== Homo sapiens KANK4 KN motif and ankyrin repeat domain-containing protein 4 ==

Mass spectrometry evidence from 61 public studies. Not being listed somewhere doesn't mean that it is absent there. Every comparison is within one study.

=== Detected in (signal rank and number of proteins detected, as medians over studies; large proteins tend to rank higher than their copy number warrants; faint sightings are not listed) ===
  HPB-ALL cells | rank 560 of 3200 (1 study)
  BeWo b30 cells | rank 740 of 4000 (1 study)
  COR-L24 cells | rank 1600 of 8500 (1 study)
  trigeminal ganglion | rank 910 of 2300 (1 study)
  subcutaneous adipose tissue | rank 1400 of 3900 (3 studies, 1100 to 1700)
  CHLA-266 cells | rank 1200 of 2700 (1 study)
  hepatic progenitor cells | rank 1400 of 3400 (1 study)
  trophoblast stem cells | rank 2000 of 5200 (2 studies, 1300 to 2700)
  visceral adipose tissue | rank 1300 of 2300 (1 study)
  QH cells | rank 1700 of 3500 (1 study)
  embryoid bodies | rank 2800 of 8900 (1 study)
  midbrain organoids | rank 2400 of 6300 (1 study)
  ovarian tumor | rank 2900 of 8900 (1 study)
  interventricular septum | rank 2300 of 5400 (1 study)
  exocrine pancreas | rank 2800 of 6700 (1 study)
  MIA PaCa-2 cells | rank 2900 of 6900 (4 studies, 2200 to 4100)
  vertebra bone marrow | rank 2800 of 5400 (1 study)
  induced hepatocytes | rank 2900 of 5900 (1 study)
  pancreas | rank 2900 of 5500 (2 studies, 2100 to 3600)
  pelvis bone marrow | rank 2900 of 5500 (1 study)
  breast | rank 3400 of 7300 (1 study)
  stem cell-derived cardiomyocyte aggregates | rank 2500 of 4000 (1 study)
  choroid plexus organoids | rank 3300 of 6300 (1 study)
  VL-17A cells | rank 3400 of 6100 (1 study)
  SK-N-BE(2) cells | rank 3400 of 5600 (1 study)
  HepG2 cells | rank 4200 of 7800 (11 studies, middle half 3700 to 5400)
  vertebra | rank 3600 of 5700 (1 study)
  exocrine pancreas parenchyma | rank 3700 of 5900 (1 study)
  SK-N-BE(2) cells (Homo sapiens with Human alphaherpesvirus 3) | rank 3600 of 5600 (1 study)
  SW1463 cells | rank 4600 of 8600 (1 study)
  foreskin fibroblasts | rank 4800 of 8800 (1 study)
  pancreatic tumor | rank 4700 of 8200 (2 studies, 4400 to 5000)
  Huh7 cells | rank 5500 of 9800 (3 studies, 4300 to 5600)
  kidney tubulointerstitium | rank 4600 of 6800 (1 study)
  embryonic stem cells | rank 5800 of 8900 (1 study)
  Mast97 cells | rank 5800 of 8700 (1 study)
  lentoid bodies | rank 5800 of 8700 (1 study)
  MAST109 cells | rank 6000 of 8700 (1 study)

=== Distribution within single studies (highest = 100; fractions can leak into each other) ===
  soft tissue cancer cell lines 100, pleura cancer cell lines 67, thyroid cancer cells 65, autonomic ganglia cancer cell lines 59, down to haematopoietic and lymphoid cancer cell lines 17
  HCC1569 cells 100, HCC1187 cells 27, HCC1937 cells 26, BT-549 cells 26, down to SK-BR-3 cells 11
  CAL-51 cells 100, MDA-MB-157 cells 46, HCC1143 cells 24, HCC38 cells 21, down to T47D cells 13
  HCC1599 cells 100, HCC2157 cells 69, HCC1937 cells 28, MDA-MB-453 cells 26, down to MDA-MB-231 cells 23
  embryoid bodies 100, foreskin fibroblasts 41, embryonic stem cells 23
  HPB-ALL cells 100, A3 cells 35, RPMI-8402 cells 20, TMD5 cells 16, down to REH cells 7
  COR-L24 cells 100, KYSE-270 cells 1
  white adipose tissue 100, adipocytes 100, stromal vascular fraction 9

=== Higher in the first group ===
  embryoid body differentiation vs undifferentiated stem cells — embryoid bodies differentiated from human H9 embryonic stem cells vs human H9 embryonic stem cells — 1.6× (n=3)
  embryoid body differentiation vs undifferentiated stem cells — embryoid bodies differentiated from human HS980 embryonic stem cells vs human HS980 embryonic stem cells — 4.2× (n=3)
  induced hepatocytes vs iPSCs, both control — induced hepatocytes differentiated from human iPSCs in culture vs human induced pluripotent stem cells — quantified only in iHep control (n=5)
  day 17 of differentiation vs day 0 — human induced pluripotent stem cells differentiated into keratinocytes in culture — 3.1× (n=5)
  passage 0 vs day 17 of differentiation — human induced pluripotent stem cells differentiated into keratinocytes in culture — 1.7× (n=5)
  day 11 of differentiation vs day 0 iPSCs — human Ff-I01 iPSCs differentiated into hepatocyte-like cells in 2D culture — 4.8× (n=3)
  day 13 of differentiation vs day 0 iPSCs — human Ff-I01 iPSCs differentiated into hepatocyte-like cells in 2D culture — 14× (n=3)
  day 17 of differentiation vs day 0 iPSCs — human Ff-I01 iPSCs differentiated into hepatocyte-like cells in 2D culture — 13× (n=2)
  day 21 of differentiation vs day 0 iPSCs — human Ff-I01 iPSCs differentiated into hepatocyte-like cells in 2D culture — 9.4× (n=3)
  TGF-β1 (10 days) vs untreated — human MCF10A cells — 13× (n=2)

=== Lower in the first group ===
  adrenocortical tumour vs normal adrenal tissue — adrenal gland tissue from children — 1.8× (n=32)
  neoplastic parenchyma vs histologically healthy acinar parenchyma — microdissected parenchymal regions of pancreas from pancreatic ductal adenocarcinoma patients — 7.5× (n=9)
  HNF4A DNA-binding domain deletion vs wild type, at day 9 — hepatic progenitor cells (day 9 of differentiation) derived from human embryonic stem cells — quantified only in Day 9 WT (n=4)
  HNF4A SUMO consensus motif mutant (K365R, D367A) vs wild type, at day 9 — hepatic progenitor cells (day 9 of differentiation) derived from human embryonic stem cells — 3.4× (n=4)
  large cell carcinoma vs adenocarcinoma — early-stage non-small cell lung cancer tumours — 1.5× (n=22)
  cisplatin-induced drug-resistant cells vs parental — single human PC3 prostate cancer cells — 1.6× (n=72)
  VZV infection (22 h) vs uninfected — human SK-N-BE2 neuroblastoma cells — 1.6× (n=4)
  VZV infection (30 h) vs uninfected — human SK-N-BE2 neuroblastoma cells — 1.6× (n=4)
  100 mM ethanol for 48 h vs untreated — human VL-17A cells (HepG2 derivative overexpressing alcohol dehydrogenase and CYP2E1) — 2.4× (n=5)

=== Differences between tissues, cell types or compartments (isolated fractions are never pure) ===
  primary adipocytes vs stromal vascular fraction — Homo sapiens — 10× higher (n=7)
  foreskin fibroblasts vs HS980 embryonic stem cells — Homo sapiens — 1.8× higher (n=3)
  islets vs exocrine tissue, non-pregnant — Homo sapiens — 2× lower (n=6)
  whole adipose tissue vs stromal vascular fraction — Homo sapiens — 11× higher (n=7)

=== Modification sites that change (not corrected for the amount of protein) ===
  S467 phosphorylation (Q5T7N3): 8 days vs 0 min of differentiation — human pluripotent stem cells differentiating into cerebral organoids — 65× higher (n=4)